## Protein content of rat hippocampus (rows 1–341 of 4435)

Hippocampi were taken from Wistar Kyoto rats, a strain that shows depression-like behaviour without external stress, and from comparison rats, and their proteins were measured by isobaric-tag mass spectrometry. The ranking pools all animals and reflects what is abundant in hippocampal tissue as a whole.

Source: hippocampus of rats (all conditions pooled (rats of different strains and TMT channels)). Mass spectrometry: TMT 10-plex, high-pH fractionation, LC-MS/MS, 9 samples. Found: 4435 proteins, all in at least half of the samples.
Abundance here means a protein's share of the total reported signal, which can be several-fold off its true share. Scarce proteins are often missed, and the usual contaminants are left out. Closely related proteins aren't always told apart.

| rank | gene | protein id | description | share (ppm) |
| --- | --- | --- | --- | --- |
| 1 | Actg1/Actb | P63259 | Actin, cytoplasmic 2 | 49000 |
| 2 | Tuba4a | Q5XIF6 | Tubulin alpha-4A chain | 31000 |
| 3 | Aldoa | P05065 | Fructose-bisphosphate aldolase A | 20000 |
| 4 | Mbp | P02688 | Myelin basic protein | 13000 |
| 5 | Atp1a3 | P06687 | Sodium/potassium-transporting ATPase subunit alpha-3 | 12000 |
| 6 | Atp5f1a | P15999 | ATP synthase F(1) complex subunit alpha, mitochondrial | 12000 |
| 7 | Plp1 | P60203 | Myelin proteolipid protein | 11000 |
| 8 | Hspa8 | P63018 | Heat shock cognate 71 kDa protein | 9100 |
| 9 | Dpysl2 | P47942 | Dihydropyrimidinase-related protein 2 | 8700 |
| 10 | Tubb2a | P85108 | Tubulin beta-2A chain | 8100 |
| 11 | Ywhaz | P63102 | 14-3-3 protein zeta/delta | 7000 |
| 12 | H2bc1 | Q00715 | Histone H2B type 1 | 6900 |
| 13 | Slc25a4 | Q05962 | ADP/ATP translocase 1 | 6800 |
| 14 | Pkm | P11980 | Pyruvate kinase PKM | 6800 |
| 15 | Camk2a | P11275 | Calcium/calmodulin-dependent protein kinase type II subunit alpha | 6200 |
| 16 | Map2 | P15146 | Microtubule-associated protein 2 | 6000 |
| 17 | Pgk1 | P16617 | Phosphoglycerate kinase 1 | 5900 |
| 18 | Mdh2 | P04636 | Malate dehydrogenase, mitochondrial | 5900 |
| 19 | Sptan1 | A0A0G2JZ69 | Spectrin alpha chain, non-erythrocytic 1 | 5800 |
| 20 | Sptbn1 | G3V6S0 | Spectrin beta chain | 5700 |
| 21 | Dnm1 | P21575 | Dynamin-1 | 5700 |
| 22 | Ywhae | P62260 | 14-3-3 protein epsilon | 5700 |
| 23 | Nsf | Q9QUL6 | Vesicle-fusing ATPase | 5600 |
| 24 | Hsp90ab1 | P34058 | Heat shock protein HSP 90-beta | 4600 |
| 25 | Gfap | P47819 | Glial fibrillary acidic protein | 4500 |
| 26 | Eno1 | P04764 | Alpha-enolase | 4400 |
| 27 | Tpm3 | Q63610 | Tropomyosin alpha-3 chain | 4300 |
| 28 | Slc1a2 | P31596 | Excitatory amino acid transporter 2 | 4300 |
| 29 | Mdh1 | O88989 | Malate dehydrogenase, cytoplasmic | 4200 |
| 30 | Cnp | P13233 | 2',3'-cyclic-nucleotide 3'-phosphodiesterase | 4100 |
| 31 | Atp1b1 | P07340 | Sodium/potassium-transporting ATPase subunit beta-1 | 4100 |
| 32 | Cltc | P11442 | Clathrin heavy chain 1 | 4000 |
| 33 | Tuba1a/Tuba1c | P68370 | Tubulin alpha-1A chain | 3900 |
| 34 | Gpi | Q6P6V0 | Glucose-6-phosphate isomerase | 3900 |
| 35 | Calm3/Calm2/Calm1 | P0DP31 | Calmodulin-3 | 3800 |
| 36 | Eef1a1 | P62630 | Elongation factor 1-alpha 1 | 3800 |
| 37 | Eef1a2 | P62632 | Elongation factor 1-alpha 2 | 3800 |
| 38 | Aco2 | Q9ER34 | Aconitate hydratase, mitochondrial | 3800 |
| 39 | Hk1 | P05708 | Hexokinase-1 | 3600 |
| 40 | Gapdh | P04797 | Glyceraldehyde-3-phosphate dehydrogenase | 3600 |
| 41 | Camk2b | P08413 | Calcium/calmodulin-dependent protein kinase type II subunit beta | 3500 |
| 42 | Atp1a2 | P06686 | Sodium/potassium-transporting ATPase subunit alpha-2 | 3500 |
| 43 | Ina | P23565 | Alpha-internexin | 3300 |
| 44 | Dync1h1 | P38650 | Cytoplasmic dynein 1 heavy chain 1 | 3300 |
| 45 | Atp6v1a | D4A133 | V-type proton ATPase catalytic subunit A | 3200 |
| 46 | Syn2 | Q63537 | Synapsin-2 | 3000 |
| 47 | Map1a | G3V7U2 | Microtubule-associated protein 1A | 3000 |
| 48 | Cfl1 | P45592 | Cofilin-1 | 2900 |
| 49 | Nme2 | P19804 | Nucleoside diphosphate kinase B | 2800 |
| 50 | Ywhah | P68511 | 14-3-3 protein eta | 2800 |
| 51 | Sptbn2 | Q9QWN8 | Spectrin beta chain, non-erythrocytic 2 | 2700 |
| 52 | Nefm | P12839 | Neurofilament medium polypeptide | 2600 |
| 53 | Ywhag | P61983 | 14-3-3 protein gamma | 2600 |
| 54 | Stxbp1 | P61765 | Syntaxin-binding protein 1 | 2600 |
| 55 | Snca | P37377 | Alpha-synuclein | 2600 |
| 56 | Pdhb | P49432 | Pyruvate dehydrogenase E1 component subunit beta, mitochondrial | 2600 |
| 57 | Gap43 | P07936 | Neuromodulin | 2600 |
| 58 | Hspe1 | P26772 | 10 kDa heat shock protein, mitochondrial | 2500 |
| 59 | A0A0G2K1L8 | A0A0G2K1L8 |  | 2500 |
| 60 | Cntn1 | Q63198 | Contactin-1 | 2500 |
| 61 | Hspd1 | P63039 | 60 kDa heat shock protein, mitochondrial | 2400 |
| 62 | Ppp3ca | P63329 | Protein phosphatase 3 catalytic subunit alpha | 2400 |
| 63 | Tmsb4x | P62329 | Thymosin beta-4 | 2400 |
| 64 | Hsp90aa1 | P82995 | Heat shock protein HSP 90-alpha | 2400 |
| 65 | Pacsin1 | Q9Z0W5 | Protein kinase C and casein kinase substrate in neurons protein 1 | 2300 |
| 66 | Plec | Q6S3A5 | Plectin | 2300 |
| 67 | Got2 | P00507 | Aspartate aminotransferase, mitochondrial | 2300 |
| 68 | Gda | Q9WTT6 | Guanine deaminase | 2300 |
| 69 | Atp5f1b | P10719 | ATP synthase F(1) complex catalytic subunit beta, mitochondrial | 2300 |
| 70 | Cox4i1 | P10888 | Cytochrome c oxidase subunit 4 isoform 1, mitochondrial | 2200 |
| 71 | Gnb1 | P54311 | Guanine nucleotide-binding protein G(I)/G(S)/G(T) subunit beta-1 | 2200 |
| 72 | Gdi1 | P50398 | Rab GDP dissociation inhibitor alpha | 2200 |
| 73 | Syn1 | P09951 | Synapsin-1 | 2200 |
| 74 | Pebp1 | P31044 | Phosphatidylethanolamine-binding protein 1 | 2200 |
| 75 | Map1b | P15205 | Microtubule-associated protein 1B | 2200 |
| 76 | Gnao1 | P59215 | Guanine nucleotide-binding protein G(o) subunit alpha | 2100 |
| 77 | Cs | Q8VHF5 | Citrate synthase, mitochondrial | 2100 |
| 78 | Cox6b1 | D3ZSB0 | Cytochrome c oxidase subunit 6B1 | 2100 |
| 79 | Obscn | A0A0G2JUP3 | Obscurin, cytoskeletal calmodulin and titin-interacting RhoGEF | 2000 |
| 80 | Nefl | P19527 | Neurofilament light polypeptide | 2000 |
| 81 | Ppia | P10111 | Peptidyl-prolyl cis-trans isomerase A | 2000 |
| 82 | Hspa9 | P48721 | Stress-70 protein, mitochondrial | 2000 |
| 83 | Immt | Q3KR86 | MICOS complex subunit Mic60 | 2000 |
| 84 | Calr | P18418 | Calreticulin | 1800 |
| 85 | Wdr1 | Q5RKI0 | WD repeat-containing protein 1 | 1800 |
| 86 | Oxct1 | B2GV06 | Succinyl-CoA:3-ketoacid coenzyme A transferase 1, mitochondrial | 1800 |
| 87 | Ank2 | F1LM42 | Ankyrin 2 | 1800 |
| 88 | Sucla2 | F1LM47 | Succinate--CoA ligase [ADP-forming] subunit beta, mitochondrial | 1800 |
| 89 | Mt-co2 | P00406 | Cytochrome c oxidase subunit 2 | 1800 |
| 90 | Aldoc | P09117 | Fructose-bisphosphate aldolase C | 1800 |
| 91 | Idh3a | Q99NA5 | Isocitrate dehydrogenase [NAD] subunit alpha, mitochondrial | 1800 |
| 92 | Gstm1 | P04905 | Glutathione S-transferase Mu 1 | 1700 |
| 93 | Sh3gl2 | O35179 | Endophilin-A1 | 1700 |
| 94 | Pygb | P53534 | Glycogen phosphorylase, brain form | 1600 |
| 95 | Slc25a5 | Q09073 | ADP/ATP translocase 2 | 1600 |
| 96 | Ap2b1 | P62944 | AP-2 complex subunit beta | 1600 |
| 97 | Uchl1 | Q00981 | Ubiquitin carboxyl-terminal hydrolase isozyme L1 | 1600 |
| 98 | Hspa4 | O88600 | Heat shock 70 kDa protein 4 | 1600 |
| 99 | Hpca | P84076 | Neuron-specific calcium-binding protein hippocalcin | 1600 |
| 100 | Ckb | P07335 | Creatine kinase B-type | 1500 |
| 101 | Vcp | P46462 | Transitional endoplasmic reticulum ATPase | 1500 |
| 102 | Pfkp | P47860 | ATP-dependent 6-phosphofructokinase, platelet type | 1500 |
| 103 | Snap25 | P60881 | Synaptosomal-associated protein 25 | 1500 |
| 104 | Prkcg | P63319 | Protein kinase C gamma type | 1500 |
| 105 | Glud1 | P10860 | Glutamate dehydrogenase 1, mitochondrial | 1500 |
| 106 | Ppp2r1a | Q5XI34 | Protein phosphatase 2 scaffold subunit A alpha | 1400 |
| 107 | Ap2a1 | D3ZUY8 | AP-2 complex subunit alpha | 1400 |
| 108 | Pdgfrb | Q05030 | Platelet-derived growth factor receptor beta | 1400 |
| 109 | Atp6v1b2 | P62815 | V-type proton ATPase subunit B, brain isoform | 1400 |
| 110 | Atp6v1c1 | Q5FVI6 | V-type proton ATPase subunit C 1 | 1400 |
| 111 | Uqcrc1 | Q68FY0 | Cytochrome b-c1 complex subunit 1, mitochondrial | 1400 |
| 112 | Pdha1 | P26284 | Pyruvate dehydrogenase E1 component subunit alpha, somatic form, mitochondrial | 1400 |
| 113 | A0A0G2QC06 | A0A0G2QC06 |  | 1400 |
| 114 | Syt1 | P21707 | Synaptotagmin-1 | 1400 |
| 115 | Atp2a2 | P11507 | Sarcoplasmic/endoplasmic reticulum calcium ATPase 2 | 1400 |
| 116 | Atp6v0d1 | Q5M7T6 | V-type proton ATPase subunit | 1400 |
| 117 | Clta | P08081 | Clathrin light chain A | 1300 |
| 118 | Vdac1 | Q9Z2L0 | Non-selective voltage-gated ion channel VDAC1 | 1300 |
| 119 | Myh10 | Q9JLT0 | Myosin-10 | 1300 |
| 120 | Park7 | O88767 | Parkinson disease protein 7 homolog | 1300 |
| 121 | Dlat | P08461 | Dihydrolipoyllysine-residue acetyltransferase component of pyruvate dehydrogenase complex, mitochondrial | 1300 |
| 122 | Nefh | P16884 | Neurofilament heavy polypeptide | 1300 |
| 123 | Myo5a | A0A0G2K9X3 | Unconventional myosin-Va | 1300 |
| 124 | Rps27a/Ubb/Ubc | P62982 | Ubiquitin-ribosomal protein eS31 fusion protein | 1200 |
| 125 | Ldhb | P42123 | L-lactate dehydrogenase B chain | 1200 |
| 126 | Tomm70 | Q75Q39 | Mitochondrial import receptor subunit TOM70 | 1200 |
| 127 | Ncam1 | A0A0G2K0M8 | Neural cell adhesion molecule 1 | 1200 |
| 128 | Ckmt1 | P25809 | Creatine kinase U-type, mitochondrial | 1200 |
| 129 | Stx1b | P61265 | Syntaxin-1B | 1200 |
| 130 | Hspa5 | P06761 | Endoplasmic reticulum chaperone BiP | 1200 |
| 131 | Bcan | P55068 | Brevican core protein | 1200 |
| 132 | Napb | P85969 | Beta-soluble NSF attachment protein | 1200 |
| 133 | Ndufs1 | Q66HF1 | NADH-ubiquinone oxidoreductase 75 kDa subunit, mitochondrial | 1200 |
| 134 | Gnai1 | P10824 | Guanine nucleotide-binding protein G(i) subunit alpha-1 | 1200 |
| 135 | Bsn | O88778 | Protein bassoon | 1200 |
| 136 | Apoe | P02650 | Apolipoprotein E | 1200 |
| 137 | Cct5 | Q68FQ0 | T-complex protein 1 subunit epsilon | 1100 |
| 138 | Dld | Q6P6R2 | Dihydrolipoyl dehydrogenase, mitochondrial | 1100 |
| 139 | Acat1 | P17764 | Acetyl-CoA acetyltransferase, mitochondrial | 1100 |
| 140 | Cotl1 | B0BNA5 | Coactosin-like protein | 1100 |
| 141 | Eno2 | P07323 | Gamma-enolase | 1100 |
| 142 | Tpi1 | P48500 | Triosephosphate isomerase | 1100 |
| 143 | Arpc1a | Q99PD4 | Actin-related protein 2/3 complex subunit 1A | 1100 |
| 144 | Atp6v1e1 | Q6PCU2 | V-type proton ATPase subunit E 1 | 1100 |
| 145 | Ncan | P55067 | Neurocan core protein | 1100 |
| 146 | Coro1a | Q91ZN1 | Coronin-1A | 1100 |
| 147 | Prdx6 | O35244 | Peroxiredoxin-6 | 1100 |
| 148 | Vsnl1 | P62762 | Visinin-like protein 1 | 1100 |
| 149 | Phb1 | P67779 | Prohibitin 1 | 1100 |
| 150 | Ywhaq | P68255 | 14-3-3 protein theta | 1100 |
| 151 | Uqcrc2 | P32551 | Cytochrome b-c1 complex subunit 2, mitochondrial | 1100 |
| 152 | Gls | P13264 | Glutaminase kidney isoform, mitochondrial | 1100 |
| 153 | Tpm1 | P04692 | Tropomyosin alpha-1 chain | 1000 |
| 154 | H3-3b | P84245 | Histone H3.3 | 1000 |
| 155 | Snap91 | A0A0G2K0B6 | Synaptosome associated protein 91 | 1000 |
| 156 | Uqcrfs1 | P20788 | Cytochrome b-c1 complex subunit Rieske, mitochondrial | 1000 |
| 157 | H2afx | D3ZXP3 | Histone H2A | 1000 |
| 158 | Cttn | Q66HL2 | Src substrate cortactin | 1000 |
| 159 | Macf1 | A0A0G2K9T4 | Microtubule-actin crosslinking factor 1 | 1000 |
| 160 | Actn1 | Q9Z1P2 | Alpha-actinin-1 | 1000 |
| 161 | Phb2 | Q5XIH7 | Prohibitin-2 | 1000 |
| 162 | Dnm1l | O35303 | Dynamin-1-like protein | 1000 |
| 163 | Atp5pd | P31399 | ATP synthase peripheral stalk subunit d, mitochondrial | 1000 |
| 164 | Hspa12a | D3ZC55 | Heat shock 70 kDa protein 12A | 1000 |
| 165 | Sh3glb2 | Q5PPJ9 | Endophilin-B2 | 1000 |
| 166 | Pfkm | P47858 | ATP-dependent 6-phosphofructokinase, muscle type | 990 |
| 167 | Uba1 | Q5U300 | Ubiquitin-like modifier-activating enzyme 1 | 990 |
| 168 | Cand1 | P97536 | Cullin-associated NEDD8-dissociated protein 1 | 980 |
| 169 | Stip1 | O35814 | Stress-induced-phosphoprotein 1 | 970 |
| 170 | Tkt | P50137 | Transketolase | 970 |
| 171 | H4c2 | P62804 | Histone H4 | 970 |
| 172 | Tubb3 | Q4QRB4 | Tubulin beta-3 chain | 970 |
| 173 | Sdha | Q920L2 | Succinate dehydrogenase [ubiquinone] flavoprotein subunit, mitochondrial | 960 |
| 174 | Atp5f1e | P29418 | ATP synthase F(1) complex subunit epsilon, mitochondrial | 960 |
| 175 | Cadps | Q62717 | Calcium-dependent secretion activator 1 | 960 |
| 176 | Dctn1 | P28023 | Dynactin subunit 1 | 960 |
| 177 | Atp1a1 | P06685 | Sodium/potassium-transporting ATPase subunit alpha-1 | 940 |
| 178 | Prdx1 | Q63716 | Peroxiredoxin-1 | 940 |
| 179 | Syngap1 | Q9QUH6 | Ras/Rap GTPase-activating protein SynGAP | 930 |
| 180 | Prkca | P05696 | Protein kinase C alpha type | 920 |
| 181 | Slc25a3 | P16036 | Solute carrier family 25 member 3 | 920 |
| 182 | Srcin1 | Q9QXY2 | SRC kinase signaling inhibitor 1 | 920 |
| 183 | Mapt | P19332 | Microtubule-associated protein tau | 910 |
| 184 | Tmod2 | P70566 | Tropomodulin-2 | 910 |
| 185 | Pdia3 | P11598 | Protein disulfide-isomerase A3 | 900 |
| 186 | Atp5f1c | P35435 | ATP synthase F(1) complex subunit gamma, mitochondrial | 900 |
| 187 | Rab8a | P35280 | Ras-related protein Rab-8A | 890 |
| 188 | Bin1 | O08839 | Myc box-dependent-interacting protein 1 | 890 |
| 189 | Slc25a11 | P97700 | Mitochondrial 2-oxoglutarate/malate carrier protein | 880 |
| 190 | Atp6v0a1 | P25286 | V-type proton ATPase 116 kDa subunit a 1 | 880 |
| 191 | Cpne6 | D4ACG7 | Copine-6 | 880 |
| 192 | Actr3 | Q4V7C7 | Actin-related protein 3 | 880 |
| 193 | Camkv | Q63092 | CaM kinase-like vesicle-associated protein | 870 |
| 194 | Synj1 | Q62910 | Synaptojanin-1 | 870 |
| 195 | Got1 | P13221 | Aspartate aminotransferase, cytoplasmic | 870 |
| 196 | Glul | P09606 | Glutamine synthetase | 870 |
| 197 | Atp2b2 | P11506 | Plasma membrane calcium-transporting ATPase 2 | 860 |
| 198 | Map6 | Q63560 | Microtubule-associated protein 6 | 860 |
| 199 | Ap2a2 | P18484 | AP-2 complex subunit alpha-2 | 860 |
| 200 | Cldn11 | Q99P82 | Claudin-11 | 850 |
| 201 | Slc17a7 | Q62634 | Vesicular glutamate transporter 1 | 850 |
| 202 | Crym | Q9QYU4 | Ketimine reductase mu-crystallin | 840 |
| 203 | Tnr | Q05546 | Tenascin-R | 830 |
| 204 | Rac1 | Q6RUV5 | Ras-related C3 botulinum toxin substrate 1 | 830 |
| 205 | Atp5if1 | Q03344 | ATPase inhibitor, mitochondrial | 820 |
| 206 | P11517 | P11517 | Hemoglobin subunit beta-2 | 820 |
| 207 | Cyc1 | D3ZFQ8 | Cytochrome c-1 | 820 |
| 208 | Anxa6 | P48037 | Annexin A6 | 820 |
| 209 | Cct3 | Q6P502 | T-complex protein 1 subunit gamma | 820 |
| 210 | Amph | O08838 | Amphiphysin | 820 |
| 211 | Cox6c2 | P11951 | Cytochrome c oxidase subunit 6C-2 | 810 |
| 212 | Ndufa8 | A0A0G2JVL6 | NADH dehydrogenase [ubiquinone] 1 alpha subcomplex subunit 8 | 810 |
| 213 | Rab3a | P63012 | Ras-related protein Rab-3A | 810 |
| 214 | Npm1 | P13084 | Nucleophosmin | 810 |
| 215 | Pgm1 | P38652 | Phosphoglucomutase-1 | 810 |
| 216 | Npepps | F1M9V7 | Aminopeptidase | 810 |
| 217 | Gsta3/Gsta5 | P04904 | Glutathione S-transferase alpha-3 | 810 |
| 218 | Tubb4b | Q6P9T8 | Tubulin beta-4B chain | 800 |
| 219 | Dlst | Q01205 | Dihydrolipoyllysine-residue succinyltransferase component of 2-oxoglutarate dehydrogenase complex, mitochondrial | 800 |
| 220 | Slc25a22 | A0A0G2K5L2 | Mitochondrial glutamate carrier 1 | 800 |
| 221 | Idh3B | Q68FX0 | Isocitrate dehydrogenase [NAD] subunit beta, mitochondrial | 790 |
| 222 | Gria2 | F1LNE4 | Glutamate receptor | 780 |
| 223 | Prdx5 | Q9R063 | Peroxiredoxin-5, mitochondrial | 780 |
| 224 | Gpd1 | O35077 | Glycerol-3-phosphate dehydrogenase [NAD(+)], cytoplasmic | 780 |
| 225 | Ndufs3 | D3ZG43 | NADH dehydrogenase [ubiquinone] iron-sulfur protein 3, mitochondrial | 770 |
| 226 | Ndrg2 | Q8VBU2 | Protein NDRG2 | 770 |
| 227 | Nckap1 | P55161 | Nck-associated protein 1 | 770 |
| 228 | Dctn2 | Q6AYH5 | Dynactin subunit 2 | 760 |
| 229 | Canx | P35565 | Calnexin | 760 |
| 230 | Epb41l3 | A0A0G2K1Q9 | Erythrocyte membrane protein band 4.1-like 3 | 760 |
| 231 | Ogdh | Q5XI78 | 2-oxoglutarate dehydrogenase complex component E1 | 760 |
| 232 | Psap | P10960 | Prosaposin | 750 |
| 233 | Aars1 | P50475 | Alanine--tRNA ligase, cytoplasmic | 750 |
| 234 | Pura | P86252 | Transcriptional activator protein Pur-alpha | 750 |
| 235 | Hnrnpa2b1 | A7VJC2 | Heterogeneous nuclear ribonucleoproteins A2/B1 | 740 |
| 236 | Epb41l1 | Q9WTP0 | Band 4.1-like protein 1 | 740 |
| 237 | Atp5pb | P19511 | ATP synthase peripheral stalk subunit b, mitochondrial | 740 |
| 238 | Vim | P31000 | Vimentin | 740 |
| 239 | Tppp | D3ZQL7 | Tubulin polymerization-promoting protein | 730 |
| 240 | Tagln3 | P37805 | Transgelin-3 | 730 |
| 241 | Tufm | P85834 | Elongation factor Tu, mitochondrial | 730 |
| 242 | Cct8 | D4ACB8 | T-complex protein 1 subunit theta | 720 |
| 243 | Eef1g | Q68FR6 | Elongation factor 1-gamma | 710 |
| 244 | Opcml | P32736 | Opioid-binding protein/cell adhesion molecule | 710 |
| 245 | Arpc2 | P85970 | Actin-related protein 2/3 complex subunit 2 | 710 |
| 246 | Baiap2 | Q6GMN2 | BAR/IMD domain-containing adapter protein 2 | 710 |
| 247 | Fh | P14408 | Fumarate hydratase, mitochondrial | 710 |
| 248 | Atp1b2 | P13638 | Sodium/potassium-transporting ATPase subunit beta-2 | 710 |
| 249 | Rpl3 | P21531 | Large ribosomal subunit protein uL3 | 700 |
| 250 | Atp2b1 | P11505 | Plasma membrane calcium-transporting ATPase 1 | 700 |
| 251 | Rab1A | Q6NYB7 | Ras-related protein Rab-1A | 700 |
| 252 | Hspa4l | F7F2F3 | Heat shock 70 kDa protein 4L | 700 |
| 253 | Septin7 | Q9WVC0 | Septin-7 | 690 |
| 254 | Sirt2 | Q5RJQ4 | NAD-dependent protein deacetylase sirtuin-2 | 690 |
| 255 | Prkcb | A0A0G2K5Q0 | Protein kinase C | 680 |
| 256 | P4hb | P04785 | Protein disulfide-isomerase | 680 |
| 257 | Sv2a | Q02563 | Synaptic vesicle glycoprotein 2A | 680 |
| 258 | Pgam1 | P25113 | Phosphoglycerate mutase 1 | 680 |
| 259 | Fscn1 | P85845 | Fascin | 670 |
| 260 | Ndufv1 | Q5XIH3 | NADH dehydrogenase [ubiquinone] flavoprotein 1, mitochondrial | 670 |
| 261 | Pclo | Q9JKS6 | Protein piccolo | 670 |
| 262 | Icam5 | D4A435 | Intercellular adhesion molecule 5 | 670 |
| 263 | Tln2 | D3ZA84 | Talin 2 | 670 |
| 264 | Slc8a1 | Q01728 | Sodium/calcium exchanger 1 | 660 |
| 265 | Dmxl2 | F1M3W5 | Dmx-like 2 | 660 |
| 266 | Ldha | P04642 | L-lactate dehydrogenase A chain | 660 |
| 267 | Ap2m1 | P84092 | AP-2 complex subunit mu | 660 |
| 268 | Dpysl5 | Q9JHU0 | Dihydropyrimidinase-related protein 5 | 660 |
| 269 | Map2k1 | Q01986 | Dual specificity mitogen-activated protein kinase kinase 1 | 660 |
| 270 | Nfasc | D3ZNW5 | Neurofascin | 660 |
| 271 | Prdx2 | P35704 | Peroxiredoxin-2 | 660 |
| 272 | Acly | P16638 | ATP-citrate synthase | 650 |
| 273 | Gria1 | P19490 | Glutamate receptor 1 | 650 |
| 274 | Pcmt1 | P22062 | Protein-L-isoaspartate(D-aspartate) O-methyltransferase | 650 |
| 275 | Hsp90b1 | Q66HD0 | Endoplasmin | 650 |
| 276 | Stmn1 | P13668 | Stathmin | 650 |
| 277 | Cct4 | Q7TPB1 | T-complex protein 1 subunit delta | 650 |
| 278 | Nrcam | P97686 | Neuronal cell adhesion molecule | 650 |
| 279 | Opa1 | Q2TA68 | Dynamin-like GTPase OPA1, mitochondrial | 640 |
| 280 | Psd3 | D3ZFY7 | Pleckstrin and Sec7 domain containing 3 | 640 |
| 281 | Skp1 | Q6PEC4 | S-phase kinase-associated protein 1 | 640 |
| 282 | Fasn | P12785 | Fatty acid synthase | 630 |
| 283 | Pcbp2 | Q4V8F6 | Pcbp2 protein | 630 |
| 284 | Eef2 | P05197 | Elongation factor 2 | 620 |
| 285 | H1-4 | P15865 | Histone H1.4 | 620 |
| 286 | A0A0G2K8K0 | A0A0G2K8K0 |  | 620 |
| 287 | Cngb3 | F1LX27 | Cyclic nucleotide gated channel subunit beta 3 | 620 |
| 288 | Rps4x | P62703 | Small ribosomal subunit protein eS4 | 620 |
| 289 | Cycs | P62898 | Cytochrome c, somatic | 620 |
| 290 | Atp5po | Q06647 | ATP synthase peripheral stalk subunit OSCP, mitochondrial | 620 |
| 291 | Dbn1 | A0A0H2UHL9 | Drebrin | 620 |
| 292 | Cct7 | D4AC23 | T-complex protein 1 subunit eta | 610 |
| 293 | Uqcrq | Q7TQ16 | Cytochrome b-c1 complex subunit 8 | 610 |
| 294 | Vdac2 | P81155 | Non-selective voltage-gated ion channel VDAC2 | 610 |
| 295 | Cdc37 | Q63692 | Hsp90 co-chaperone Cdc37 | 600 |
| 296 | Gdi2 | P50399 | Rab GDP dissociation inhibitor beta | 600 |
| 297 | Cend1 | Q5FVI4 | Cell cycle exit and neuronal differentiation protein 1 | 600 |
| 298 | Ndufb3l1 | M0RA24 | NADH dehydrogenase [ubiquinone] 1 beta subcomplex subunit 3 | 590 |
| 299 | Pc | P52873 | Pyruvate carboxylase, mitochondrial | 590 |
| 300 | Dpysl4 | Q62951 | Dihydropyrimidinase-related protein 4 | 590 |
| 301 | Atp2b3 | Q64568 | Plasma membrane calcium-transporting ATPase 3 | 590 |
| 302 | Acsl6 | P33124 | Long-chain-fatty-acid--CoA ligase 6 | 580 |
| 303 | Rps7 | P62083 | Small ribosomal subunit protein eS7 | 580 |
| 304 | Slc8a2 | P48768 | Sodium/calcium exchanger 2 | 580 |
| 305 | Lrpprc | Q5SGE0 | Leucine-rich PPR motif-containing protein, mitochondrial | 580 |
| 306 | Mag | P07722 | Myelin-associated glycoprotein | 570 |
| 307 | Brk1 | D3ZUP5 | Protein BRICK1 | 570 |
| 308 | A1i3 | P14046 | Alpha-1-inhibitor 3 | 570 |
| 309 | Syp | P07825 | Synaptophysin | 570 |
| 310 | Cct2 | Q5XIM9 | T-complex protein 1 subunit beta | 570 |
| 311 | Dpysl3 | Q62952 | Dihydropyrimidinase-related protein 3 | 570 |
| 312 | Prkar2a | P12368 | cAMP-dependent protein kinase type II-alpha regulatory subunit | 560 |
| 313 | Slc4a4 | A0A0H2UHB7 | Anion exchange protein | 560 |
| 314 | Hnrnpk | P61980 | Heterogeneous nuclear ribonucleoprotein K | 560 |
| 315 | Hsph1 | Q66HA8 | Heat shock protein 105 kDa | 560 |
| 316 | Pgd | P85968 | 6-phosphogluconate dehydrogenase, decarboxylating | 560 |
| 317 | Pdhx | A0A0G2JZH8 | Dihydrolipoamide acetyltransferase component of pyruvate dehydrogenase complex | 560 |
| 318 | Ank3 | O70511 | Ankyrin-3 | 560 |
| 319 | Ahcyl2 | D3ZWL6 | Adenosylhomocysteinase | 560 |
| 320 | Pitpna | P16446 | Phosphatidylinositol transfer protein alpha isoform | 560 |
| 321 | Rab6a | Q9WVB1 | Ras-related protein Rab-6A | 560 |
| 322 | Add1 | D3ZZ99 | Alpha-adducin | 550 |
| 323 | Atp5mf | D3ZAF6 | ATP synthase F(0) complex subunit f, mitochondrial | 550 |
| 324 | Rap1gds1 | A0A0G2K1D2 | Rap1 GTPase-GDP dissociation stimulator 1 | 550 |
| 325 | Cacna2d1 | P54290 | Voltage-dependent calcium channel subunit alpha-2/delta-1 | 550 |
| 326 | Ap3b2 | D4AE00 |  | 550 |
| 327 | Cct6a | Q3MHS9 | T-complex protein 1 subunit zeta | 540 |
| 328 | Ncdn | O35095 | Neurochondrin | 540 |
| 329 | Atp5pf | P21571 | ATP synthase peripheral stalk subunit F6, mitochondrial | 540 |
| 330 | Ganab | D3ZAN3 | Glucosidase II alpha subunit | 540 |
| 331 | Ddx5 | Q6AYI1 | Probable ATP-dependent RNA helicase DDX5 | 540 |
| 332 | Plcb1 | P10687 | 1-phosphatidylinositol 4,5-bisphosphate phosphodiesterase beta-1 | 540 |
| 333 | Ndufs2 | Q641Y2 | NADH dehydrogenase [ubiquinone] iron-sulfur protein 2, mitochondrial | 540 |
| 334 | Pde2a | Q01062 | cGMP-dependent 3',5'-cyclic phosphodiesterase | 540 |
| 335 | Coro1c | G3V624 | Coronin | 530 |
| 336 | Ncl | P13383 | Nucleolin | 530 |
| 337 | Lmnb1 | P70615 | Lamin-B1 | 530 |
| 338 | Capzb | Q5XI32 | F-actin-capping protein subunit beta | 520 |
| 339 | Ndufb10 | D4A0T0 | NADH dehydrogenase [ubiquinone] 1 beta subcomplex subunit 10 | 520 |
| 340 | Rpl4 | P50878 | Large ribosomal subunit protein uL4 | 520 |
| 341 | Cyfip2 | A0A0G2JT63 | Cytoplasmic FMR1-interacting protein | 520 |

Cytoskeletal proteins (actin, tubulins, spectrins, MAP2), glycolytic enzymes and the neuronal sodium pump Atp1a3 lead the list, alongside myelin proteins (Mbp, Plp1, Cnp) and astrocyte markers (Gfap, Slc1a2). Haemoglobin and albumin rank high because the dissected tissue contains blood.